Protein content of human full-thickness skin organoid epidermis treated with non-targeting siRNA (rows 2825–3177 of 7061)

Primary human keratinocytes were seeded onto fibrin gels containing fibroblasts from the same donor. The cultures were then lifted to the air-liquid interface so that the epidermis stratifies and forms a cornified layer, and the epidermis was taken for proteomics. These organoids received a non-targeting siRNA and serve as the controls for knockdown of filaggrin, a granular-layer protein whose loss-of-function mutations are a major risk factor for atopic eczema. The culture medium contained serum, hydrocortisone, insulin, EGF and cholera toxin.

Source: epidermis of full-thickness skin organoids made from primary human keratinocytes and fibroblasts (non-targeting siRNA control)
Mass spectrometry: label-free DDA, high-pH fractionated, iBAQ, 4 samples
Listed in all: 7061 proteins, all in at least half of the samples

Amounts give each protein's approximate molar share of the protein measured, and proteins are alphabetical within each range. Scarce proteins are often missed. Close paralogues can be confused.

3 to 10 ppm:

AAAS
AAGAB
AAK1
ABCC1
ABHD11
ABHD16A
ACAD8
ACAP2
ACBD5
ACER1
ACP5
ADGRL2
ADISSP
AFDN
AFG2B
AGA
AIDA
ALCAM
ALDH6A1
ALG1
ALG11
ALOX12B
ALOX15B
ANKRD13A
ANKRD35
APOE
APOO
APPL2
ARFGAP1
ARFGEF1
ARFIP2
ARHGEF7
Arih1
ARL2BP
ARL5A
ARMH3
ARPIN
ASCC3
ATP6V1C1
AUP1
B4GALT1
BCKDHA
BCLAF1
BCS1L
BOP1
BYSL
CARD17P
CARMIL1
CARS2
CASP7
CCNDBP1
CDCP1
CDK5
CDSN
CHAC2
CHCHD6
CLPTM1L
CLPX
CNOT1
CNOT3
COA6
COG2
COG4
COMMD10
COMMD6
COMMD8
COQ6
COX17
COX6A1
CPNE2
CRIP2
CTPS2
CTSH
Cul1
CYP4F3
CYP51A1
DAAM1
DCD
DDAH2
DDX23
DDX27
DDX52
DDX60
DHX36
DLGAP4
DNAJA3
DNAJC13
DNAJC8
DNASE2
DPP9
DST
EARS2
EDC4
EFL1
EI24
EIF4E2
ELMO3
ELP1
EMC3
EMC6
EPB41
EPB41L1
EPB41L4B
EPN2
EPS15L1
ERBB2
ERC1
ETFDH
EXOSC1
EXOSC9
F3
FADD
FAM83C
FBXL18
FBXO22
FECH
FEN1
FTH1
FUCA1
FYTTD1
GALNT3
GCA
GCDH
GET1
GGA1
GJB6
GOLGA4
GOLGB1
GOPC
GSK3B
HACD3
HBS1L
HECTD3
HEXIM1
HOMER3
IFI27
IKBKB
IL1F10
INPP4B
ITM2B
ITPRID2
ITPRIP
KCTD21
KDM1A
KIAA1217
KRT8
LACTB
LANCL2
LIMS1
LNPEP
LRPAP1
LSM12
LSM7
LZTFL1
MACROD1
MAN2A1
MAN2C1
MBLAC2
MBOAT7
MCCC1
MECR
MFSD11
MIA2
MICU2
MON2
MOV10
MPRIP
MRPL2
MRPL28
MRPL40
MRPL52
MRPL9
MRPS26
MRPS35
MRPS9
MT-ND4
MTDH
MTFR1L
MTREX
MTX1
MYO5A
NDRG3
NECTIN1
NECTIN2
NFKB2
NIFK
NMD3
NMRAL1
NOL6
NOL9
NOP16
NPEPL1
NSA2
NT5C
NUDT8
NUDT9
NUMB
NUP37
NUP43
NUP54
NUP85
NUP98
OAS2
OPLAH
OSBPL11
OSBPL2
OXSM
P4HA2
PAIP1
PANK4
PAPOLA
PARD3
PARD6G
PARP4
PAXX
PCCA
PCYOX1L
PDCD11
PGLYRP4
PIGN
PIGR
PIK3R4
PLA2G4A
PLA2G4F
PLD1
PLEKHF2
PLIN2
POLR2C
POLR2F
POLR2H
POLR2J
POTEE/POTEF/POTEI
PPM1B
PPOX
PPP1CC
PPP1R2/PPP1R2B
PPP2R5C
PPP3R1
PPP6R2
PREB
PRPF6
PSMB10
PSMB9
PSMG1
PTGES
PTGR2
PTPN12
PTRH1
PWP1
PXMP4
PYCR3
PYDC1
Uncharacterized protein FLJ45252 (Q6ZSR9)
QRICH1
RAB7B
RABGGTB
RABL6
RANBP2
RAVER1
RBM12
RBM25
RBM26
RBMS1
RBP7
RBPMS
RDH10
RDH14
RIMOC1
RIN1
RIPK1
RNF170
RNF181
RNMT
RPIA
RPL7L1
RPS6KA1
RRM2
RTKN
SAMHD1
SCAMP4
SCYL2
SDF2L1
SEC23IP
SEL1L
SETD3
SF3B4
SH2D4A
SHMT1
SIL1
SLC30A7
Smad2
Smarca4
SMARCA5
SMC1A
SMC3
SNRNP40
SNX18
SNX21
SNX27
SNX9
SON
SPINT2
SRA1
STAT2
STK3
STRBP
STRN3
STRN4
STX18
STX4
TAP2
TBCD
TBL1XR1
THBD
TIMM10
TIMM10B
TMEM126A
TMEM41A
TMEM50A
TMEM79
TMTC3
TOP2B
TOR2A
TP53BP2
TPRG1
TPRG1L
TRAM1
TRIM21
TRIOBP
TRIP6
TTC22
U2SURP
UACA
UBAP1
UBE4A
UBE4B
UQCC2
USE1
UTP15
VAC14
VPS11
VPS18
VPS26C
VPS37B
VWA8
VWF
WASHC4
WDFY1
WDR36
WDR55
YIPF6
ZFPL1
ZNF207